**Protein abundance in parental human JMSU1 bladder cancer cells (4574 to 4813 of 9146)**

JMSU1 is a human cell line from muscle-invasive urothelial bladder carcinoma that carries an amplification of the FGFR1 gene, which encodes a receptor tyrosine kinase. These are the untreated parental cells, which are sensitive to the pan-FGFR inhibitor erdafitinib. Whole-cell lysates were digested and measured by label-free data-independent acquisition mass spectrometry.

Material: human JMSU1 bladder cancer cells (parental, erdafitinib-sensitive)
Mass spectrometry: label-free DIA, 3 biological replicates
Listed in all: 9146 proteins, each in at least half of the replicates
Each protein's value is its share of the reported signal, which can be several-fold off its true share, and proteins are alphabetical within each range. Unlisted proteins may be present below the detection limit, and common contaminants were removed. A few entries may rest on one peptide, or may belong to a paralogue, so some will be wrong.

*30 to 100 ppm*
ABCB8
ABHD16A
ACAD10
ACBD3
ACOT9
ACVR1
ADAMTS12
AIDA
AKAP5
ALAD
ALAS1
ALDH3A2
AMOTL1
APLF
ARG2
ARHGAP12
ARHGAP23
ARIH2
ATG2A
ATP6AP2
ATP6V0D1
B4GALT5
BDH1
BLOC1S4
BORCS7
C17orf75
CDC25C
CDKN2A
CDR2L
CDYL
CETN2
CLASRP
CMIP
CNTNAP1
COA7
COG6
CORO1B
CTNNBL1
CZIB
DCBLD2
DCLK2
DCPS
DHX35
DNAJA1
DYNC2I1
DZIP3
EFNB1
EIPR1
ELF1
EMG1
ERCC8
ERH
ERLEC1
EXOC2
EXOC6
EXOSC4
FAM120B
FAM234A
FAM83B
FANCE
FBH1
FBXO21
FBXO22
FHL1
FN3K
FOXJ2
FUCA2
FUT11
FZD7
GATD3
GCC1
GDAP1
GET3
GINS3
GIT1
GJA1
GMEB1
GRAMD2B
GTF2B
GTF2H4
HDAC3
HERC5
HNRNPH2
ICE1
IGF1R
IKBKB
IL6ST
INIP
JRK
KDM5B
KDM6A
KIN
KLC3
KLC4
KMT2C
KYAT3
LIG3
LNPK
LRRC42
LYPD6
LYSMD1
MAP2K2
MARK1
MARVELD2
MBLAC2
MCCC1
MCM10
MCPH1
MDC1
ME1
MED1
MED11
MED18
MED24
MED31
METTL26
MGAT4B
MICALL1
MID1IP1
MPP7
MRM3
MRPL44
MRPS15
MTARC2
NAA30
NARS1
NCAPD3
NDRG3
NDUFAF3
NDUFS2
NEK6
NEO1
NFX1
NME3
NMNAT1
NPRL2
NR3C1
NSMCE1
NUCKS1
NUFIP1
NUMB
NUTF2
NXF2
OGT
OSBPL2
OSBPL8
PAFAH1B3
PALS1
PAN2
PANK3
PANK4
PCYT2
PDCD5
PDLIM2
PFKFB3
PIAS3
PLAA
PLPP2
POLM
POLR2C
PPP1R13L
PPP2R5C
PRAME
PREB
PREPL
PRPF18
PRR5L
PTEN
QNG1
RAB24
RAB2A
RAB30
RAB33B
RAB34
RASSF8
RBM42
RC3H2
RFLNA
RHBDF2
RIMOC1
RIOK2
RNASEH2A
RNF169
RPAP2
RPL11
RPP40
RPS29
RRP7A
RWDD2B
SAPCD2
SCAMP4
SCAPER
SCLY
SELENOF
SEPTIN10
SERINC1
SESN2
SEZ6L2
SFT2D2
SFXN1
SHMT1
SLC12A8
SLC39A6
SMC6
SMU1
SNF8
SORBS3
SPIN1
SUMF2
TBL3
TBPL1
TEC
TENT4A
TERF2
TFAM
TMED1
TMEM104
TMEM223
TMEM33
TNRC6B
TOM1L1
TOPBP1
TPD52L1
TPT1
TRIM47
TRMT2B
TRMT6
TUBB1
UCHL5
UTP4
VEZT
VPS41
WASH3P/WASH2P
ZC3H18
ZCRB1
ZDHHC4
ZHX1
ZMYND8
ZNF330
ZXDC